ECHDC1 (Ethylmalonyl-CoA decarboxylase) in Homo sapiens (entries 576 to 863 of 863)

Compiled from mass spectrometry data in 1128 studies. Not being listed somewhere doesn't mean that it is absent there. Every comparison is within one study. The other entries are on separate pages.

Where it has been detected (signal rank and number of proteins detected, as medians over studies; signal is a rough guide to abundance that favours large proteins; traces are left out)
• Ishikawa cells; #2700 of 5400 (2 studies, 1200 to 4100)
• bone marrow mesenchymal progenitor cells; #2100 of 3500 (1 study)
• blood platelets; #2200 of 3700 (2 studies, 2000 to 2300)
• kidney endothelial cells; #3300 of 8500 (1 study)
• LM3 cells; #2600 of 5300 (1 study)
• cardiac organoids; #2600 of 5200 (2 studies, 1500 to 3800)
• cortical organoids; #2500 of 4900 (4 studies, 2000 to 4100)
• low-density neutrophils; #2100 of 3200 (1 study)
• SK-N-BE(2) cells; #3000 of 6600 (2 studies, 2100 to 3800)
• A375R cells; #2700 of 5600 (1 study)
• neuroblastoma cells; #2300 of 3800 (1 study)
• adrenal gland; #3000 of 6900 (2 studies, 1800 to 4300)
• lung endothelial cells; #3400 of 8500 (1 study)
• nasal mucosa; #2300 of 4000 (1 study)
• KMS-34 cells; #2500 of 4700 (1 study)
• stem cell-derived cardiomyocyte aggregates; #2300 of 4000 (1 study)
• OV231 cells; #3200 of 7200 (1 study)
• LGG275 astrocytoma cells; #2700 of 5300 (1 study)
• iPSC-derived podocytes; #2200 of 3400 (1 study)
• SK-N-BE(2)-C cells; #2600 of 4700 (1 study)
• KGN cells; #2400 of 4100 (3 studies, 2300 to 2800)
• Expi293F cells; #2200 of 3400 (1 study)
• SUP-T1 cells; #2100 of 3100 (1 study)
• HFF-1 cells; #2800 of 5400 (3 studies, 960 to 2800)
• Merkel cell carcinoma xenograft tumor (Homo sapiens with Mus musculus); #3900 of 11000 (1 study)
• bone marrow plasma cells; #2700 of 4900 (2 studies, 2500 to 2800)
• pheochromocytoma cells; #2300 of 3600 (1 study)
• PC-3 cells; #3300 of 7500 (5 studies, 2200 to 5000)
• DKFZ-BT66 cells; #2900 of 5700 (1 study)
• skin-derived mast cells; #2500 of 4100 (1 study)
• double-positive cells; #2900 of 5800 (1 study)
• SCC61 cells; #2200 of 3300 (1 study)
• HFFF-TERT fibroblasts; #3200 of 6900 (2 studies, 2700 to 3700)
• brain organoids (Homo sapiens with Oropouche virus); #2800 of 5200 (1 study)
• head and neck squamous cell carcinoma tumor; #3700 of 9200 (1 study)
• CD8+ CAR-T cells; #3100 of 6400 (1 study)
• teratoma; #2300 of 3400 (1 study)
• hepatic stellate cells; #3100 of 6400 (1 study)
• hepatic progenitor cells; #2300 of 3400 (1 study)
• OKF6/TERT1 cells; #2500 of 4100 (1 study)
• LOUCY cells; #2400 of 3600 (1 study)
• midbrain organoids; #3100 of 6300 (1 study)
• prostate cancer cells; #3600 of 8400 (2 studies, 2300 to 4900)
• 451Lu cells; #2500 of 4000 (1 study)
• bronchial epithelial cells; #2400 of 3700 (1 study)
• SW1990 cells; #3300 of 7000 (1 study)
• OVCAR-3 cells; #3700 of 8700 (2 studies, 2800 to 4600)
• neurons; #3000 of 5800 (1 study)
• telencephalic organoids; #3100 of 5900 (1 study)
• HFF-1 cells (Homo sapiens with Human betaherpesvirus 5); #2800 of 5100 (1 study)
• HFFF-TERT fibroblasts (Homo sapiens with Vaccinia virus); #3300 of 6900 (2 studies, 2900 to 3700)
• LM2 cells; #3400 of 7400 (1 study)
• A549 cells (Homo sapiens with Human adenovirus C serotype 5); #3000 of 5600 (1 study)
• NCI-H660 cells; #3900 of 9500 (1 study)
• urothelial tumor cells; #2500 of 3700 (1 study)
• T47D cells; #2800 of 4800 (1 study)
• temporal cortex; #2800 of 4800 (2 studies, 2400 to 3300)
• 143B cells; #2800 of 4500 (1 study)
• Huh7 xenograft tumor (Homo sapiens with Mus musculus); #2700 of 4400 (1 study)
• tumor; #3200 of 6200 (1 study)
• endothelial cells; #2700 of 4300 (1 study)
• Panc 10.05 cells; #3100 of 5500 (1 study)
• fibroblasts (Homo sapiens with Human betaherpesvirus 5); #3400 of 6900 (1 study)
• femoral artery; #2500 of 3600 (1 study)
• GP2d cells; #3300 of 6200 (1 study)
• hippocampal graft (Homo sapiens with Mus musculus); #3700 of 7600 (1 study)
• iPSC-derived midbrain progenitor cells; #3500 of 6700 (1 study)
• BT-474 cells; #3000 of 4800 (1 study)
• hESC-derived organoids; #3600 of 7200 (1 study)
• D283 Med cells; #4200 of 9600 (1 study)
• granulosa cells; #3300 of 5700 (1 study)
• iPSC-derived cortical neurons; #3200 of 5500 (2 studies, 2800 to 3700)
• cervical squamous cell carcinoma cells; #3500 of 6300 (1 study)
• Capan-2 cells; #3100 of 4900 (1 study)
• low-grade serous ovarian carcinoma cell lines; #3200 of 5500 (1 study)
• OE33 cells; #3300 of 5500 (1 study)
• HK-2 cells; #3000 of 4600 (2 studies, 2900 to 3000)
• EBC-1 cells; #3700 of 7100 (1 study)
• PNT1A cells; #3300 of 5300 (1 study)
• Mast97 cells; #4200 of 8700 (1 study)
• induced hepatocytes; #3500 of 5900 (1 study)
• liver sinusoidal endothelial cells; #3800 of 6800 (1 study)
• OVSAHO cells; #3200 of 5000 (1 study)
• SK-N-SH cells (Homo sapiens with Severe acute respiratory syndrome coronavirus 2); #3100 of 4600 (1 study)
• NIH:OVCAR-3 cells; #3300 of 4900 (1 study)
• H9 embryonic stem cells; #3100 of 4600 (1 study)
• PEO1 cells; #3700 of 6300 (1 study)
• T2 cells; #3200 of 4700 (1 study)
• VCaP cells; #3700 of 6300 (2 studies)
• trophectoderm-like cells; #4400 of 8600 (1 study)
• MEL202 R625G-DEG cells; #4300 of 7900 (1 study)
• MAST109 cells; #4500 of 8700 (1 study)
• sperm; #3400 of 5000 (3 studies, 2500 to 4000)
• MCF7 and T47D cells; #4200 of 7400 (1 study)
• A549-ACE2 cells (Homo sapiens with Severe acute respiratory syndrome-related coronavirus); #3900 of 5700 (1 study)
• JeKo-1 cells; #3800 of 5500 (1 study)
• MFM223 and MDA-MB-231 cells; #4300 of 6900 (1 study)
• SK-N-BE(2) cells (Homo sapiens with Human alphaherpesvirus 3); #3900 of 5600 (1 study)
• NALM-6 cells; #5000 of 8100 (1 study)
• KCNR cells; #5700 of 8700 (1 study)

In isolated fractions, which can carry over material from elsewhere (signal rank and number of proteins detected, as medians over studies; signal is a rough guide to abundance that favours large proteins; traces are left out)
• 16HBE14o- cells, microvesicles; #130 of 3800 (1 study)
• adipocytes, culture medium; #280 of 1600 (1 study)
• adipocytes, mitochondria; #490 of 2000 (1 study)
• SH-SY5Y cells, mitochondria; #610 of 3000 (1 study)
• lung, soluble fraction; #660 of 2300 (1 study)
• white matter, extracellular vesicles; #820 of 3500 (1 study)
• engineered vascular tissue, soluble extract; #1300 of 8100 (1 study)
• HEK293 cells, polysome fractions 9-10; #760 of 2900 (1 study)
• HEK293T cells, mitochondria; #770 of 2700 (1 study)
• retinal pigment epithelium, mitochondria-enriched fraction; #970 of 4100 (1 study)
• iPSC-derived cardiac fibroblast matrix, decellularized extracellular matrix; #1200 of 5700 (1 study)
• BEAS-2B cells, cytoplasm; #960 of 3800 (1 study)
• fibroblasts, organelles; #1300 of 6700 (1 study)
• liver, low-speed pellet; #1000 of 3600 (1 study)
• cerebral cortex, synaptoneurosomes; #1300 of 5400 (1 study)
• BLaER1 cells, chromatin; #1200 of 4800 (1 study)
• fibroblasts, organelles (Homo sapiens with Murine respirovirus); #1500 of 6700 (1 study)
• HEK293 cells, mitochondria; #1700 of 7000 (2 studies)
• HEK293F cells, cytoplasm; #1500 of 5700 (1 study)
• foreskin fibroblasts, cytoplasm; #1700 of 5900 (1 study)
• spinal cord, synaptoneurosomes; #1600 of 5500 (1 study)
• engineered vascular tissue, ECM-enriched extract (guanidine); #2100 of 7800 (1 study)

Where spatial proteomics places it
• mitochondrion (UniProt gives cytoplasm and cytosol); HEK293 cells, iNeurons

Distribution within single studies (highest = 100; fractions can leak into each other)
• BT-549 cells 100, HCC1187 cells 58, MCF7 cells 45, HCC70 cells 42, down to SK-BR-3 cells 15
• CAL-51 cells 100, SUM149PT cells 44, MDA-MB-157 cells 39, HCC1143 cells 36, down to T47D cells 13
• BT-549 cells 100, MDA-MB-231 cells 82, MDA-MB-468 cells 62, SUM185PE cells 62, down to HCC2157 cells 28
• hepatocytes 100, Kupffer cells 64, hepatic stellate cells 14, liver sinusoidal endothelial cells 8
• induced pluripotent stem cells 100, foreskin fibroblasts 85, embryoid bodies 57
• RS4;11 cells cell surface 100, EBV B lymphoblastoid cells cell surface 67
• MCF7 cells 100, T47D cells 1, MDA-MB-415 cells 1
• EOL-1 cells 100, MOLM-13 cells 87, MM6 cells 62, UT-7 cells 61, down to NB4 cells 29
• SK-MEL-3 cells 100, RPMI-7951 cells 91, SK-MEL-1 cells 79, G-361 cells 64, down to A375 cells 47
• adipocytes 100, white adipose tissue 68, stromal vascular fraction 13
• HuH-1 cells 100, SNU-387 cells 93, PLC/PRF/5 cells 86, Hep3B cells 73, down to SNU-182 cells 18
• SK-MEL-2 cells 100, A431 cells 39, LPS141 cells 35, SK-MEL-147 cells 31, down to MCF7 cells 21
• PANC-1 cells 100, AsPC-1 cells 48, HPAC cells 34, MIA PaCa-2 cells 29, down to SW1990 cells 20
• RKO cells 100, HepG2 cells 78, Jurkat cells 49, GAMG cells 37, down to LNCaP cells 1
• HuH-1 cells 100, SNU-387 cells 91, PLC/PRF/5 cells 85, Hep3B cells 72, down to SNU-182 cells 17
• SK-OV-3 cells 100, KURAMOCHI cells 87, ES-2 cells 70, JHOC-5 cells 59, down to CaOV3 cells 10
• gastric tumor tissue immune cells 100, gastric tumor tissue 36, gastric tumor stroma 35
• fractions of neural stem cells: cytosol 100, whole 91, nucleus 36
• fractions of MDA-MB-231 cells: motile vesicles 100, blebbisomes 58, large extracellular vesicles 32, small extracellular vesicles 28

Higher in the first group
• RTCB knockout vs non-targeting control, both pre-treated with interferon alpha — human A549 lung adenocarcinoma cells pre-treated with interferon alpha — quantified only in RTCB KO (n=4)
• osteogenic induction for 14 days vs growth medium (day 0), mock control cells — human ASC/TERT1 adipose-derived mesenchymal stem cells carrying an empty vector — 1.5x (n=3)
• osteogenic induction for 14 days vs growth medium (day 0), control shRNA cells — human ASC/TERT1 adipose-derived mesenchymal stem cells carrying a control shRNA vector — 1.9x (n=3)
• DZNep vs vehicle, mock-infected — primary normal human bronchial epithelial cells (NHBE) grown in culture — 1.9x (n=6)
• differentiated cells vs stem cells — differentiated epithelial cells of human colon organoids grown in vitro vs stem cells of human colon organoids grown in vitro — 1.7x (n=3)
• conversion into adipocyte-like cells vs non-converted fibroblasts — normal human dermal fibroblasts cultured in vitro — 1.7x (n=6)
• 90 days of differentiation vs undifferentiated stem cells — human neocortex-derived neuroepithelial stem cell cultures — 1.7x (n=3)
• rosiglitazone vs solvent control — adipocytes differentiated in culture from stromal vascular fraction cells of human subcutaneous adipose tissue — 20x (n=7)
• NDUFS2 knockout vs wild type — human HEK293T cells — 1.7x (n=3)
• narciclasine (24 h) vs DMSO — human HMC3 microglial cells — 2.1x (n=3)
• Torin2 (24 h) vs DMSO — human HMC3 microglial cells — 2x (n=3)
• Inflachromene (5 days) vs untreated — proliferative early-passage human IMR90 lung fibroblasts — 1.6x (n=3)
• Ngn2-induced neurons (18 days) vs hiPSCs — human hiPSC-derived Ngn2-induced neurons vs human hiPSCs — 6x (n=2)
• aneurysm tissue without thrombus vs control aorta — infrarenal abdominal aorta tissue from human adults — 2.1x (n=5)
• day 21 of differentiation vs day 0 iPSCs — human Ff-I01 iPSCs differentiated into hepatocyte-like cells in 2D culture — 1.4x (n=3)
• chronic BRAF-inhibitor resistant vs parental, both DMSO-treated — human K029A melanoma cells — 1.4x (n=3)
• imatinib-resistant ImR vs parental K562, both drug-free — human K562 chronic myeloid leukemia cells and their imatinib-resistant derivative ImR — 1.5x (n=4)
• long-term estrogen deprivation vs parental regular medium — human MCF7 breast cancer cells — 1.6x (n=3)
• palbociclib (7 days) vs DMSO, in serum-containing medium — human MDA-MB-231 breast cancer cells — 1.8x (n=2)
• palbociclib (7 days) vs DMSO, serum-free medium for the last 24 h — human MDA-MB-231 breast cancer cells — 2x (n=3)
• palbociclib (7 days) vs DMSO — serum-free culture medium of human MDA-MB-231 breast cancer cells — 1.4x (n=3)
• radioresistant vs parental (radiosensitive) — human MDA-MB-231 triple-negative breast cancer cells — 1.8x (n=3)
• E14 (1 µM, 18 h) vs DMSO — human MM.1S multiple myeloma cells — 1.6x (n=4)
• 100 nM crenolanib vs DMSO control — extracellular vesicles secreted by human MOLM-14 acute myeloid leukemia cells — 1.5x (n=3)
• 10 nM crenolanib plus 50 nM HPI-1 vs DMSO control — extracellular vesicles secreted by human MOLM-14 acute myeloid leukemia cells — 1.6x (n=3)
• CAF-induced MDSC vs immature dendritic cells — monocyte-derived myeloid cells from healthy human blood donors — 1.8x (n=3)
• differentiation for 10 days vs undifferentiated, wild type — human SH-SY5Y neuroblastoma cells — 1.6x (n=3)
• long-term endurance training vs untrained, in men — vastus lateralis skeletal muscle of adult men — 1.3x (n=9)
• 2 days after wounding vs 1 day after wounding — full-thickness skin biopsies from leg wounds of healthy older adults — 1.6x (n=14)
• MZ1-resistant vs parental — human SUM159 breast cancer cells — 2x (n=4)
• SW620 vs SW480 cells — human SW620 colorectal adenocarcinoma cells vs human SW480 colorectal adenocarcinoma cells — 1.5x (n=3)
• semantic dementia vs non-demented controls — laser-microdissected grey matter of temporal cortex from human post-mortem brain — 2x (n=22)
• early-onset Alzheimer's disease vs age-matched cognitively unimpaired younger controls — post-mortem middle temporal lobe grey matter from human donors — 2x (n=11)
• late-onset Alzheimer's disease vs age-matched cognitively unimpaired older controls — post-mortem middle temporal lobe grey matter from human donors — 1.5x (n=31)
• TNF plus cycloheximide (24 h) vs before treatment — culture supernatant of human THP-1 cells — 1.6x (n=4)
• ERAP1 inhibitor compound 3 (10 µM, 6 days) vs DMSO control — human THP-1 leukemia cells — 1.6x (n=3)
• PMA-differentiated M0 macrophages vs undifferentiated THP-1 monocytes — PMA-differentiated human THP-1 macrophages vs human THP-1 cells — 1.8x (n=3)

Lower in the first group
• 22Rv1 prostate cancer cells vs benign RWPE-1 cells, both in MEM — human 22Rv1 prostate cancer cells vs human RWPE-1 benign prostate epithelial cells — 8.5x (n=3)
• EBV infection (2 days) vs uninfected — primary B cells isolated from human peripheral blood and cultured — 1.5x (n=3)
• EBV infection (4 days) vs uninfected — primary B cells isolated from human peripheral blood and cultured — 2.4x (n=3)
• EBV infection (7 days) vs uninfected — primary B cells isolated from human peripheral blood and cultured — 2.7x (n=3)
• EBV infection (14 days) vs uninfected — primary B cells isolated from human peripheral blood and cultured — 2.6x (n=3)
• EBV infection (28 days) vs uninfected — primary B cells isolated from human peripheral blood and cultured — 2.9x (n=3)
• ARDS vs healthy control — sorted CD14++CD16- classical blood monocytes of adults — 1.9x (n=4)
• triple-negative breast tumor vs matched adjacent non-tumor tissue — surgically resected breast tissue from patients with triple-negative breast cancer — 2.8x (n=9)
• BT-549 triple-negative breast cancer cells vs non-tumorigenic MCF-10A cells — human BT-549 breast cancer cells vs human MCF-10A breast epithelial cells — 1.7x (n=9)
• 3D culture vs 2D culture — human C3A hepatocellular carcinoma cells — 1.5x (n=3)
• cortical organoids (IDMA medium) vs undifferentiated iPSCs — 10-week cortical organoids differentiated from human induced pluripotent stem cells vs human induced pluripotent stem cells (UCLiOO017-A-1 line) — 4.6x (n=3)
• cortical organoids (BrainPhys medium) vs undifferentiated iPSCs — 10-week cortical organoids differentiated from human induced pluripotent stem cells vs human induced pluripotent stem cells (UCLiOO017-A-1 line) — 3.9x (n=3)
• embryoid bodies vs iPSCs — embryoid bodies differentiated from human hi12 iPSCs vs human hi12 induced pluripotent stem cells — 1.8x (n=3)
• STIL vs FOXJ1-negative epithelium — laser-microdissected epithelial cells from human fallopian tube lesions and high-grade serous carcinoma — 1.6x (n=8)
• invasive carcinoma vs FOXJ1-negative epithelium — laser-microdissected epithelial cells from human fallopian tube lesions and high-grade serous carcinoma — 1.8x (n=6)
• 50 µM mitragynine (24 h) vs DMSO vehicle — human HT-29 colorectal adenocarcinoma cells — quantified only in vehicle control (n=5)
• induced hepatocytes vs iPSCs, both control — induced hepatocytes differentiated from human iPSCs in culture vs human induced pluripotent stem cells — 1.8x (n=5)
• day 4 vs day 0 of neuronal differentiation — H9 human embryonic stem cells differentiating into induced neurons by NGN2 induction — 1.4x (n=2)
• day 6 vs day 0 of neuronal differentiation — H9 human embryonic stem cells differentiating into induced neurons by NGN2 induction — 1.5x (n=2)
• day 8 vs day 0 of neuronal differentiation — H9 human embryonic stem cells differentiating into induced neurons by NGN2 induction — 1.6x (n=2)
• day 10 vs day 0 of neuronal differentiation — H9 human embryonic stem cells differentiating into induced neurons by NGN2 induction — 1.6x (n=2)
• day 12 vs day 0 of neuronal differentiation — H9 human embryonic stem cells differentiating into induced neurons by NGN2 induction — 1.7x (n=2)
• day 7 of neuronal induction vs undifferentiated iPSCs — human iPSC-derived cells carrying doxycycline-inducible NGN2, cultured feeder-free — 1.6x (n=3)
• day 14 of neuronal induction vs undifferentiated iPSCs — human iPSC-derived cells carrying doxycycline-inducible NGN2, cultured feeder-free — 2x (n=3)
• day 7 of neuronal differentiation vs undifferentiated iPSCs — human KOLF2.1J iPSCs differentiated into neurons in culture — 2x (n=5)
• day 10 of neuronal differentiation vs undifferentiated iPSCs — human KOLF2.1J iPSCs differentiated into neurons in culture — 1.8x (n=5)
• day 14 of neuronal differentiation vs undifferentiated iPSCs — human KOLF2.1J iPSCs differentiated into neurons in culture — 2.1x (n=5)
• day 21 of neuronal differentiation vs undifferentiated iPSCs — human KOLF2.1J iPSCs differentiated into neurons in culture — 2.3x (n=5)
• day 28 of neuronal differentiation vs undifferentiated iPSCs — human KOLF2.1J iPSCs differentiated into neurons in culture — 2x (n=5)
• day 5 vs day 3 of doxycycline-induced NGN3 differentiation — human NGN3-inducible iPSC-derived neurons (NGN3m line) differentiated in culture — 1.5x (n=3)
• day 9 of differentiation vs day 0 iPSCs — human Ff-I01 iPSCs differentiated into hepatocyte-like cells in 2D culture — 1.5x (n=3)
• day 11 of differentiation vs day 0 iPSCs — human Ff-I01 iPSCs differentiated into hepatocyte-like cells in 2D culture — 1.7x (n=3)
• day 13 of differentiation vs day 0 iPSCs — human Ff-I01 iPSCs differentiated into hepatocyte-like cells in 2D culture — 1.4x (n=3)
• chromophobe renal cell carcinoma tumour vs adjacent healthy kidney tissue — adjacent non-tumour kidney tissue from patients with chromophobe renal cell carcinoma — 7.1x (n=10)
• hepatocellular carcinoma tumor vs adjacent non-tumor tissue — liver tissue from patients with hepatocellular carcinoma — 2.8x (n=124)
• hepatocellular carcinoma tumor vs matched adjacent non-tumor tissue — liver tissue of hepatocellular carcinoma patients — 3x (n=8)
• lymphocyte-rich hepatocellular carcinoma vs adjacent normal tissue — formalin-fixed paraffin-embedded liver tissue from patients with hepatocellular carcinoma — 1.7x (n=13)
• severe alcohol-related hepatitis vs healthy liver — RIPA-soluble protein fraction of human liver tissue — 2.8x (n=11)
• alcohol-related cirrhosis vs healthy liver — RIPA-soluble protein fraction of human liver tissue — 1.6x (n=11)
• HOTAIRM1 shRNA knockdown vs non-target shRNA — human LN-229 glioblastoma cells stably expressing shRNA — 1.9x (n=4)
• LNCaP prostate cancer cells vs benign RWPE-1 cells, both in MEM — human LNCaP prostate cancer cells vs human RWPE-1 benign prostate epithelial cells — quantified only in RWPE-1 MEM (n=3)
• day 15 of differentiation vs day 0, wild type — human LUHMES cells differentiated towards neurons in culture — 1.9x (n=3)
• lung tumor vs normal tumor-adjacent tissue — lung tissue of non-small cell lung cancer patients — 2.4x (n=25)
• large cell neuroendocrine carcinoma vs adenocarcinoma — early-stage non-small cell lung cancer tumours — 1.3x (n=10)
• 25% cell-free amniotic fluid vs none, both with TGFb — human LX2 hepatic stellate cells — 1.5x (n=3)
• doxycycline-induced expanded PABPN1 (Ala16) vs vehicle — cytosolic fraction of human MB135 myoblasts with inducible PABPN1 Ala16 — 1.6x (n=3)
• tamoxifen-resistant (TAMR) vs parental, both serum-starved and unstimulated — human MCF7 breast cancer cells — 1.5x (n=3)
• MDA-MB-231 triple-negative breast cancer cells vs non-tumorigenic MCF-10A cells — human MDA-MB-231 breast cancer cells vs human MCF-10A breast epithelial cells — 1.9x (n=9)
• pancreatic ductal adenocarcinoma vs normal — formalin-fixed paraffin-embedded pancreas tissue from people — 2.7x (n=9)
• PC3 prostate cancer cells vs benign RWPE-1 cells, both in MEM — human PC3 prostate cancer cells vs human RWPE-1 benign prostate epithelial cells — 3.8x (n=3)
• 10 µM TBBPA vs DMSO (8 days) — in vitro differentiated human SGBS adipocytes — 1.8x (n=4)
• 10 µM TCBPA vs DMSO (8 days) — in vitro differentiated human SGBS adipocytes — 1.7x (n=4)
• differentiated vs undifferentiated, wild type — human SH-SY5Y neuroblastoma cells — 1.7x (n=3)
• retinoic acid in 10% FBS for 6 days vs undifferentiated — human SH-SY5Y neuroblastoma cells — 1.5x (n=3)
• retinoic acid then retinoic acid plus TPA in 10% FBS for 6 days vs undifferentiated — human SH-SY5Y neuroblastoma cells — 2x (n=3)
• retinoic acid in 3% FBS for 6 days vs undifferentiated — human SH-SY5Y neuroblastoma cells — 1.9x (n=3)
• retinoic acid then retinoic acid plus TPA in 3% FBS for 6 days vs undifferentiated — human SH-SY5Y neuroblastoma cells — 1.6x (n=3)
• periprosthetic joint infection vs non-infectious arthroplasty failure — sonicate fluid from arthroplasty components removed at revision surgery from people — 1.9x (n=24)
• CPSF6 knockdown vs non-silencing control, both at 37 °C — human U-2 OS osteosarcoma cells — 1.9x (n=4)
• CPSF6 knockdown vs non-silencing control, both at 32 °C — human U-2 OS osteosarcoma cells — 1.6x (n=4)
• CPSF6 knockdown vs non-silencing control, both at 39 °C — human U-2 OS osteosarcoma cells — 2.1x (n=4)
• TBXT-inhibiting DARPin D4 vs control DARPin E3_5, both with non-targeting sgRNA — human UM-Chor1 chordoma cells expressing Cas9 — 2.8x (n=3)
• reconditioning with whole blood vs decellularized — tissue-engineered human veins — 1.8x (n=15)
• severe obesity vs non-obese controls — visceral abdominal adipose tissue of adults — 1.6x (n=16)
• TA shRNA knockdown vs no knockdown, both with doxycycline for 9 days — human WaGa Merkel cell carcinoma cells — 2x (n=3)
• TA shRNA knockdown vs wild type (10 days) — human WaGa Merkel cell carcinoma cells — 1.6x (n=3)

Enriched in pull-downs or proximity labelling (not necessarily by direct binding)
• FLAG-AK2 pull-down vs empty vector pull-down, both SDA crosslinked in cells — anti-FLAG pull-downs from human 293 cells transfected with FLAG-AK2 vs anti-FLAG pull-downs from human 293 cells transfected with empty vector — 2.2x (n=3)
• 3xFLAG-AMBRA1 pull-down vs 3xFLAG alone, both with pevonedistat — anti-FLAG pull-downs from human BT-12 atypical teratoid rhabdoid tumor cells — 2.3x (n=5)
• 3xFLAG-AMBRA1 pull-down vs 3xFLAG alone, both with pevonedistat — anti-FLAG pull-downs from human BT-16 atypical teratoid rhabdoid tumor cells — 2.5x (n=5)
• 3xFLAG-AMBRA1 pull-down vs 3xFLAG alone — anti-FLAG pull-downs from human CHLA-06 atypical teratoid rhabdoid tumor cells — 3.7x (n=5)
• 3xFLAG-AMBRA1 pull-down vs 3xFLAG alone, both with pevonedistat — anti-FLAG pull-downs from human CHLA-266 atypical teratoid rhabdoid tumor cells — 2.2x (n=5)
• MTS-APEX2 labelling pull-down vs negative control — streptavidin pull-downs of biotin-labelled proteins from human HEK293 cells expressing mitochondrial matrix-targeted APEX2 — quantified only in MTS-APEX2 (n=3)
• HA-miniTurboID-DPP9 S730A pull-down vs cells without bait, both with thapsigargin — streptavidin pull-downs of biotinylated proteins from human HEK293 DPP9 knockout Flp-In T-REx cells — quantified only in mTB-DPP9 S730A bait (n=2)
• FLAG-GFP PPP2R1A pull-down vs FLAG-GFP alone — FLAG-GFP tandem affinity purifications from human MCF10A cells — quantified only in MCF10A PPP2R1A (n=3)
• anti-SUMO2/3 IP vs control IgG IP, in wild-type cells — immunoprecipitates from human U2OS cells — quantified only in WT SUMO2/3 IP (n=3)

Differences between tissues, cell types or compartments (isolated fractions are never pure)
• primary adipocytes vs stromal vascular fraction — Homo sapiens — 7.5x higher (n=7)
• density fraction 4 (endo-lysosomal-enriched EVs) vs fraction 1 (plasma membrane-enriched EVs) — extracellular vesicles isolated by density gradient from postmortem brain tissue of individuals with Alzheimer's disease — 1.7x lower (n=8)
• nucleus vs cytosol, resting cells — Homo sapiens CD4+ T cells — 3.3x lower (n=3)
• membrane/organelle fraction vs cytosol, resting cells — Homo sapiens CD4+ T cells — 2x lower (n=3)
• CD8+ T cells vs B cells — Homo sapiens — 2.1x lower (n=4)
• isolated cerebral vessels vs bulk cortical tissue — cortical brain tissue of healthy adult humans — 3.2x lower (n=4)
• exomeres vs extracellular vesicle pellet, 3D culture — conditioned medium of human DiFi colorectal cancer cells — quantified only in EV pellet 3D (n=3)
• supermeres vs extracellular vesicle pellet, 3D culture — conditioned medium of human DiFi colorectal cancer cells — quantified only in EV pellet 3D (n=3)
• nuclear vs cytoplasmic fraction, mock-infected — Homo sapiens foreskin fibroblasts — 3x lower (n=3)
• immortalized HCMEC/D3 cells vs primary HBMVEC — Homo sapiens — 1.5x higher (n=3)
• nuclear fraction vs cytoplasmic fraction — Homo sapiens HEK293F cells — 4.2x lower (n=4)
• hepatic stellate cells vs hepatocytes — Homo sapiens — 6x lower (n=3)
• HepG2 cells vs PH5CH hepatocytes — Homo sapiens — 2.1x higher (n=3)
• HLE cells vs PH5CH hepatocytes — Homo sapiens — 2.8x higher (n=3)
• hiPS cells vs HEK293 cells, both carrying inducible KRAB-dCas9 — Homo sapiens — 3.3x higher (n=3)
• KURAMOCHI vs OVSAHO cells — Homo sapiens — 3.4x higher (n=6)
• KURAMOCHI vs NIHOVCAR3 cells — Homo sapiens — 3.3x higher (n=6)
• KURAMOCHI vs CAOV3 cells — Homo sapiens — 7.4x higher (n=6)
• liver sinusoidal endothelial cells vs hepatocytes — Homo sapiens — 11x lower (n=3)
• MoVes vs small EVs — extracellular vesicles from human MDA-MB-231 breast cancer cells — 3.7x higher (n=3)
• monocytes vs CD8+ T cells — Homo sapiens — 1.5x higher (n=4)
• nucleus vs whole cell input — human neural stem cells — 2.3x lower (n=4)
• nucleus vs cytosol — human neural stem cells — 2.7x lower (n=4)
• hSYN1::dTomato+ neurons vs SOX2::EGFP+ progenitors at day 40 — Homo sapiens — 1.4x lower (n=3)
• islets vs exocrine tissue, non-pregnant — Homo sapiens — 3x lower (n=6)
• PC3 vs 22RV1 cells, both vehicle controls in full medium — Homo sapiens — 3x higher (n=2)
• whole adipose tissue vs stromal vascular fraction — Homo sapiens — 5.3x higher (n=7)
• white matter vs cortex in control brain — laser-microdissected formalin-fixed post-mortem human brain tissue — 2.8x higher (n=3)

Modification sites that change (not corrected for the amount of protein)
• S16 phosphorylation (Q9NTX5): 30 min anti-IgM stimulation vs unstimulated, both with DMSO solvent — human BL-2 Burkitt lymphoma cells — 4.6x higher (n=2)
• S16 phosphorylation (Q9NTX5): Prostetin (250 nM, 1 h) vs DMSO, both stimulated with bFGF — human D425 medulloblastoma cells — 1.3x lower (n=3)
• S16 phosphorylation (Q9NTX5): USP7 inhibitor (2 h) vs untreated — human retinal pigment epithelial cells — 2x higher (n=3)
• S16 phosphorylation (Q9NTX5): USP7 inhibitor (4 h) vs untreated — human retinal pigment epithelial cells — 1.9x higher (n=2)
• S16 phosphorylation (Q9NTX5): okadaic acid vs untreated — human retinal pigment epithelial cells — 2.9x higher (n=3)
• S16 phosphorylation (Q9NTX5): DYRK1B-SFB overexpression (doxycycline, 36 h) vs DYRK1B control line — human RPE1 epithelial cells — 1.4x higher (n=2)